At3g28980, Mediator of RNA polymerase II transcription subunit-like protein, putative (DUF1216) in Arabidopsis thaliana

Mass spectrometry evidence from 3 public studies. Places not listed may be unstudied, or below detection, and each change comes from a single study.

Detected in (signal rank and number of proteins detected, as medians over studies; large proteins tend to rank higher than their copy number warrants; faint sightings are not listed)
* mature pollen  no. 1800 of 3700 (1 study)
* seed  no. 4700 of 7800 (1 study)

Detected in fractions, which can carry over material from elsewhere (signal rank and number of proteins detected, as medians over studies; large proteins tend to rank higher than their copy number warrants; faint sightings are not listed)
* inflorescence, nuclei-enriched extract  no. 460 of 3200 (1 study)